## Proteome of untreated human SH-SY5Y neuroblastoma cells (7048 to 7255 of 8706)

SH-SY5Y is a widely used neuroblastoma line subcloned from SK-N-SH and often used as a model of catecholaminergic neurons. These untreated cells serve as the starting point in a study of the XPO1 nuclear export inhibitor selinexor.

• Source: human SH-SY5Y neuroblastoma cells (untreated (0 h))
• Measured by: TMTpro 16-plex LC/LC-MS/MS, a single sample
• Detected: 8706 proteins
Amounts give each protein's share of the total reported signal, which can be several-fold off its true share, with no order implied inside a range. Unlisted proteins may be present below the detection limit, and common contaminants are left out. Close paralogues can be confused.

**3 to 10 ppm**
{"symbol": "ACAD8", "protein": "Isobutyryl-CoA dehydrogenase, mitochondrial"}
{"symbol": "ACSL6", "protein": "Long-chain-fatty-acid--CoA ligase 6"}
{"symbol": "ACTR10", "protein": "Actin-related protein 10"}
{"symbol": "ADAT3", "protein": "Probable inactive tRNA-specific adenosine deaminase-like protein 3"}
{"symbol": "AKT1_105261996_144aa", "protein": ""}
{"symbol": "ALAS1", "protein": "5-aminolevulinate synthase, non-specific, mitochondrial"}
{"symbol": "ARHGAP11A", "protein": "Rho GTPase-activating protein 11A"}
{"symbol": "ARHGAP31", "protein": "Rho GTPase-activating protein 31"}
{"symbol": "ARHGEF10", "protein": "Rho guanine nucleotide exchange factor 10"}
{"symbol": "ARHGEF25", "protein": "Rho guanine nucleotide exchange factor 25"}
{"symbol": "ARID5B", "protein": "AT-rich interactive domain-containing protein 5B"}
{"symbol": "ARL16", "protein": "ADP-ribosylation factor-like protein 16"}
{"symbol": "ARSA", "protein": "Arylsulfatase A"}
{"symbol": "ARSD", "protein": "Arylsulfatase D"}
{"symbol": "ASMTL", "protein": "Probable bifunctional dTTP/UTP pyrophosphatase/methyltransferase protein"}
{"symbol": "ATG9A", "protein": "Autophagy-related protein 9A"}
{"symbol": "ATN1", "protein": "Atrophin-1"}
{"symbol": "ATP6V1G2", "protein": "V-type proton ATPase subunit G 2"}
{"symbol": "B4E2Z4", "protein": "cDNA FLJ61079, moderately similar to FH1/FH2 domain-containing protein"}
{"symbol": "BBS9", "protein": "Protein PTHB1"}
{"symbol": "BCL9L", "protein": "B-cell CLL/lymphoma 9-like protein"}
{"symbol": "BTBD9", "protein": "BTB/POZ domain-containing protein 9"}
{"symbol": "C2orf76", "protein": "UPF0538 protein C2orf76"}
{"symbol": "C3", "protein": "Complement C3"}
{"symbol": "C3orf38", "protein": "Uncharacterized protein C3orf38"}
{"symbol": "C6orf89", "protein": "Bombesin receptor-activated protein C6orf89"}
{"symbol": "CASP6", "protein": "Caspase-6"}
{"symbol": "CCDC82", "protein": "Coiled-coil domain-containing protein 82"}
{"symbol": "CCZ1", "protein": "Vacuolar fusion protein CCZ1 homolog"}
{"symbol": "CDAN1", "protein": "Codanin-1"}
{"symbol": "CHIC2", "protein": "Cysteine-rich hydrophobic domain-containing protein 2"}
{"symbol": "CLN5", "protein": "Ceroid-lipofuscinosis neuronal protein 5"}
{"symbol": "COQ8B", "protein": "Atypical kinase COQ8B, mitochondrial"}
{"symbol": "CPEB4", "protein": "Cytoplasmic polyadenylation element-binding protein 4"}
{"symbol": "CSNK1G2", "protein": "Casein kinase I isoform gamma-2"}
{"symbol": "CXXC4", "protein": "CXXC-type zinc finger protein 4"}
{"symbol": "DCAF4", "protein": "DDB1- and CUL4-associated factor 4"}
{"symbol": "DCAF5", "protein": "DDB1- and CUL4-associated factor 5"}
{"symbol": "DENND4A", "protein": "C-myc promoter-binding protein"}
{"symbol": "DGCR6L", "protein": "Protein DGCR6L"}
{"symbol": "DGKZ", "protein": "Diacylglycerol kinase zeta"}
{"symbol": "DHRS1", "protein": "Dehydrogenase/reductase SDR family member 1"}
{"symbol": "DIRAS2", "protein": "GTP-binding protein Di-Ras2"}
{"symbol": "DNAJC14", "protein": "DnaJ homolog subfamily C member 14"}
{"symbol": "DPF3", "protein": "Zinc finger protein DPF3"}
{"symbol": "DTX1", "protein": "E3 ubiquitin-protein ligase DTX1"}
{"symbol": "EBP", "protein": "3-beta-hydroxysteroid-Delta(8),Delta(7)-isomerase"}
{"symbol": "EFR3B", "protein": "Protein EFR3 homolog B"}
{"symbol": "EHBP1L1", "protein": "EH domain-binding protein 1-like protein 1"}
{"symbol": "EIF4EBP1", "protein": "Eukaryotic translation initiation factor 4E-binding protein 1"}
{"symbol": "ENDOD1", "protein": "Endonuclease domain-containing 1 protein"}
{"symbol": "ENTPD5", "protein": "Nucleoside diphosphate phosphatase ENTPD5"}
{"symbol": "EPHA7", "protein": "Ephrin type-A receptor 7"}
{"symbol": "FAM13A", "protein": "Protein FAM13A"}
{"symbol": "FAM219A", "protein": "Protein FAM219A"}
{"symbol": "FAM8A1", "protein": "Protein FAM8A1"}
{"symbol": "FBF1", "protein": "Fas-binding factor 1"}
{"symbol": "FBRSL1", "protein": "Fibrosin-1-like protein"}
{"symbol": "FBXO30", "protein": "F-box only protein 30"}
{"symbol": "FBXW7", "protein": "F-box/WD repeat-containing protein 7"}
{"symbol": "FDX1", "protein": "Adrenodoxin, mitochondrial"}
{"symbol": "FHIP2B", "protein": "FHF complex subunit HOOK-interacting protein 2B"}
{"symbol": "FLRT2", "protein": "Leucine-rich repeat transmembrane protein FLRT2"}
{"symbol": "FLRT3", "protein": "Leucine-rich repeat transmembrane protein FLRT3"}
{"symbol": "FNTA", "protein": "Protein farnesyltransferase/geranylgeranyltransferase type-1 subunit alpha"}
{"symbol": "GFRA2", "protein": "GDNF family receptor alpha-2"}
{"symbol": "GGACT", "protein": "Gamma-glutamylaminecyclotransferase"}
{"symbol": "GPANK1", "protein": "G patch domain and ankyrin repeat-containing protein 1"}
{"symbol": "GRAMD1B", "protein": "Protein Aster-B"}
{"symbol": "GRK5", "protein": "G protein-coupled receptor kinase 5"}
{"symbol": "GTF2IRD2", "protein": "General transcription factor II-I repeat domain-containing protein 2A"}
{"symbol": "HCN3", "protein": "Potassium/sodium hyperpolarization-activated cyclic nucleotide-gated channel 3"}
{"symbol": "IDS", "protein": "Iduronate 2-sulfatase"}
{"symbol": "INPP5B", "protein": "Type II inositol 1,4,5-trisphosphate 5-phosphatase"}
{"symbol": "INVS", "protein": "Inversin"}
{"symbol": "IPO13", "protein": "Importin-13"}
{"symbol": "IRAK4", "protein": "Interleukin-1 receptor-associated kinase 4"}
{"symbol": "IRX5", "protein": "Iroquois-class homeodomain protein IRX-5"}
{"symbol": "ITGA3", "protein": "Integrin alpha-3"}
{"symbol": "J3QRE1", "protein": "Nonsense-mediated mRNA decay factor SMG8"}
{"symbol": "JAKMIP2", "protein": "Janus kinase and microtubule-interacting protein 2"}
{"symbol": "JAKMIP3", "protein": "Janus kinase and microtubule-interacting protein 3"}
{"symbol": "JARID2", "protein": "Protein Jumonji"}
{"symbol": "JPH1", "protein": "Junctophilin-1"}
{"symbol": "KIAA1217", "protein": "Sickle tail protein homolog"}
{"symbol": "KIAA1958", "protein": "Uncharacterized protein KIAA1958"}
{"symbol": "KIF21B", "protein": "Kinesin-like protein KIF21B"}
{"symbol": "KLHDC10", "protein": "Kelch domain-containing protein 10"}
{"symbol": "KLHDC2", "protein": "Kelch domain-containing protein 2"}
{"symbol": "KLHL25", "protein": "Kelch-like protein 25"}
{"symbol": "KMT5B", "protein": "Histone-lysine N-methyltransferase KMT5B"}
{"symbol": "LAYN", "protein": "Layilin"}
{"symbol": "LLGL2", "protein": "LLGL scribble cell polarity complex component 2"}
{"symbol": "LOC392742", "protein": "Similar to Piccolo protein (Aczonin)"}
{"symbol": "LPP", "protein": "Lipoma-preferred partner"}
{"symbol": "MAGEF1", "protein": "Melanoma-associated antigen F1"}
{"symbol": "MAPDA", "protein": "N6-Methyl-AMP deaminase"}
{"symbol": "MBD4", "protein": "Methyl-CpG-binding domain protein 4"}
{"symbol": "MDM1", "protein": "Nuclear protein MDM1"}
{"symbol": "MED28", "protein": "Mediator of RNA polymerase II transcription subunit 28"}
{"symbol": "MED9", "protein": "Mediator of RNA polymerase II transcription subunit 9"}
{"symbol": "MEF2A", "protein": "Myocyte-specific enhancer factor 2A"}
{"symbol": "METAP1D", "protein": "Methionine aminopeptidase 1D, mitochondrial"}
{"symbol": "MFHAS1", "protein": "Malignant fibrous histiocytoma-amplified sequence 1"}
{"symbol": "MMGT1", "protein": "ER membrane protein complex subunit 5"}
{"symbol": "MPHOSPH9", "protein": "M-phase phosphoprotein 9"}
{"symbol": "MTBP", "protein": "Mdm2-binding protein"}
{"symbol": "MTFR1L", "protein": "Mitochondrial fission regulator 1-like"}
{"symbol": "NAB1", "protein": "NGFI-A-binding protein 1"}
{"symbol": "NAGA", "protein": "Alpha-N-acetylgalactosaminidase"}
{"symbol": "NCR3LG1", "protein": "Natural cytotoxicity triggering receptor 3 ligand 1"}
{"symbol": "NDST3", "protein": "Bifunctional heparan sulfate N-deacetylase/N-sulfotransferase 3"}
{"symbol": "NEMP1", "protein": "Nuclear envelope integral membrane protein 1"}
{"symbol": "NMRAL1", "protein": "NmrA-like family domain-containing protein 1"}
{"symbol": "NPTXR", "protein": "Neuronal pentraxin receptor"}
{"symbol": "NRXN1", "protein": "Neurexin-1"}
{"symbol": "NUBP1", "protein": "Cytosolic Fe-S cluster assembly factor NUBP1"}
{"symbol": "NXT1", "protein": "NTF2-related export protein 1"}
{"symbol": "OSBPL5", "protein": "Oxysterol-binding protein-related protein 5"}
{"symbol": "OTUD5", "protein": "OTU domain-containing protein 5"}
{"symbol": "OTULIN", "protein": "Ubiquitin thioesterase otulin"}
{"symbol": "PCBD2", "protein": "Pterin-4-alpha-carbinolamine dehydratase 2"}
{"symbol": "PCLO", "protein": "Protein piccolo"}
{"symbol": "PDIA2", "protein": "Protein disulfide-isomerase A2"}
{"symbol": "PDZRN3", "protein": "E3 ubiquitin-protein ligase PDZRN3"}
{"symbol": "PENK", "protein": "Proenkephalin-A"}
{"symbol": "PFKFB3", "protein": "6-phosphofructo-2-kinase/fructose-2,6-bisphosphatase 3"}
{"symbol": "PHLDA3", "protein": "Pleckstrin homology-like domain family A member 3"}
{"symbol": "PIGT", "protein": "GPI-anchor transamidase component PIGT"}
{"symbol": "PIGU", "protein": "GPI-anchor transamidase component PIGU"}
{"symbol": "PIP4P1", "protein": "Type 1 phosphatidylinositol 4,5-bisphosphate 4-phosphatase"}
{"symbol": "PLEKHD1", "protein": "Pleckstrin homology domain-containing family D member 1"}
{"symbol": "PLPPR3", "protein": "Phospholipid phosphatase-related protein type 3"}
{"symbol": "PLXNB3", "protein": "Plexin-B3"}
{"symbol": "PODXL", "protein": "Podocalyxin"}
{"symbol": "POM121B", "protein": "Putative nuclear envelope pore membrane protein POM 121B"}
{"symbol": "PPP1R35", "protein": "Protein phosphatase 1 regulatory subunit 35"}
{"symbol": "PRKD2", "protein": "Serine/threonine-protein kinase D2"}
{"symbol": "Q9P0H6", "protein": "AD-012 protein"}
{"symbol": "RAB3IL1", "protein": "Guanine nucleotide exchange factor for Rab-3A"}
{"symbol": "RALGPS2", "protein": "Ras-specific guanine nucleotide-releasing factor RalGPS2"}
{"symbol": "RBAK", "protein": "RB-associated KRAB zinc finger protein"}
{"symbol": "RBFA", "protein": "Putative ribosome-binding factor A, mitochondrial"}
{"symbol": "RCN3", "protein": "Reticulocalbin-3"}
{"symbol": "REPIN1", "protein": "DNA-binding protein REPIN1"}
{"symbol": "RIMS4", "protein": "Regulating synaptic membrane exocytosis protein 4"}
{"symbol": "RIN1", "protein": "Ras and Rab interactor 1"}
{"symbol": "RNASEH2C", "protein": "Ribonuclease H2 subunit C"}
{"symbol": "RPGR", "protein": "X-linked retinitis pigmentosa GTPase regulator"}
{"symbol": "RPGRIP1L", "protein": "Protein fantom"}
{"symbol": "RPL36", "protein": "Large ribosomal subunit protein eL36"}
{"symbol": "RTL5", "protein": "Retrotransposon Gag-like protein 5"}
{"symbol": "RUNDC1", "protein": "RUN domain-containing protein 1"}
{"symbol": "SALL2", "protein": "Sal-like protein 2"}
{"symbol": "SAT2", "protein": "Thialysine N-epsilon-acetyltransferase"}
{"symbol": "SDR39U1", "protein": "Epimerase family protein SDR39U1"}
{"symbol": "SENP3", "protein": "Sentrin-specific protease 3"}
{"symbol": "SETD5", "protein": "Histone-lysine N-methyltransferase SETD5"}
{"symbol": "SH2B2", "protein": "SH2B adapter protein 2"}
{"symbol": "SHF", "protein": "SH2 domain-containing adapter protein F"}
{"symbol": "SIRT5", "protein": "NAD-dependent protein deacylase sirtuin-5, mitochondrial"}
{"symbol": "SLC17A5", "protein": "Solute carrier family 17 (Anion/sugar transporter), member 5, isoform CRA_a"}
{"symbol": "SLC20A1", "protein": "Sodium-dependent phosphate transporter 1"}
{"symbol": "SLC29A1", "protein": "Equilibrative nucleoside transporter 1"}
{"symbol": "SLC44A2", "protein": "Choline transporter-like protein 2"}
{"symbol": "SLF1", "protein": "SMC5-SMC6 complex localization factor protein 1"}
{"symbol": "SMTN", "protein": "Smoothelin"}
{"symbol": "SNRNP48", "protein": "U11/U12 small nuclear ribonucleoprotein 48 kDa protein"}
{"symbol": "SNX33", "protein": "Sorting nexin-33"}
{"symbol": "SP1", "protein": "Transcription factor Sp1"}
{"symbol": "SPOP", "protein": "Speckle-type POZ protein"}
{"symbol": "STARD9", "protein": "StAR-related lipid transfer protein 9"}
{"symbol": "STK35", "protein": "Serine/threonine-protein kinase 35"}
{"symbol": "STXBP5", "protein": "Syntaxin-binding protein 5"}
{"symbol": "SYNM", "protein": "Synemin"}
{"symbol": "TAF13", "protein": "Transcription initiation factor TFIID subunit 13"}
{"symbol": "TET2", "protein": "Methylcytosine dioxygenase TET2"}
{"symbol": "TGFBI", "protein": "Transforming growth factor-beta-induced protein ig-h3"}
{"symbol": "TIMM10", "protein": "Mitochondrial import inner membrane translocase subunit Tim10"}
{"symbol": "TIMP3", "protein": "Metalloproteinase inhibitor 3"}
{"symbol": "TLL2", "protein": "Tolloid-like protein 2"}
{"symbol": "TMEM131L", "protein": "Transmembrane protein 131-like"}
{"symbol": "TMEM68", "protein": "DGAT1/2-independent enzyme synthesizing storage lipids"}
{"symbol": "TMEM9", "protein": "Proton-transporting V-type ATPase complex assembly regulator TMEM9"}
{"symbol": "TMEM94", "protein": "Transmembrane protein 94"}
{"symbol": "TNKS", "protein": "Poly [ADP-ribose] polymerase tankyrase-1"}
{"symbol": "TP53I11", "protein": "Tumor protein p53-inducible protein 11"}
{"symbol": "TPBG", "protein": "Trophoblast glycoprotein"}
{"symbol": "TPGS1", "protein": "Tubulin polyglutamylase complex subunit 1"}
{"symbol": "TPGS2", "protein": "Tubulin polyglutamylase complex subunit 2"}
{"symbol": "TRIM9", "protein": "E3 ubiquitin-protein ligase TRIM9"}
{"symbol": "TSPYL4", "protein": "Testis-specific Y-encoded-like protein 4"}
{"symbol": "TTC33", "protein": "Tetratricopeptide repeat protein 33"}
{"symbol": "TYW1", "protein": "S-adenosyl-L-methionine-dependent tRNA 4-demethylwyosine synthase TYW1"}
{"symbol": "uc001vdk.2", "protein": "Homo sapiens CTAGE family, member 10, pseudogene (CTAGE10P), non-coding RNA."}
{"symbol": "UGT8", "protein": "2-hydroxyacylsphingosine 1-beta-galactosyltransferase"}
{"symbol": "VPS54", "protein": "Vacuolar protein sorting-associated protein 54"}
{"symbol": "VTI1B", "protein": "Vesicle transport through interaction with t-SNAREs homolog 1B"}
{"symbol": "WDR24", "protein": "GATOR2 complex protein WDR24"}
{"symbol": "XRCC3", "protein": "DNA repair protein XRCC3"}
{"symbol": "ZFYVE9", "protein": "Zinc finger FYVE domain-containing protein 9"}
{"symbol": "ZNF121", "protein": "Zinc finger protein 121"}
{"symbol": "ZNF503", "protein": "Zinc finger protein 503"}
{"symbol": "ZNF557", "protein": "Zinc finger protein 557"}
{"symbol": "ZNF580", "protein": "Zinc finger protein 580"}
{"symbol": "ZNF606", "protein": "Zinc finger protein 606"}
{"symbol": "ZNF768", "protein": "Zinc finger protein 768"}
{"symbol": "ZNHIT3", "protein": "Zinc finger HIT domain-containing protein 3"}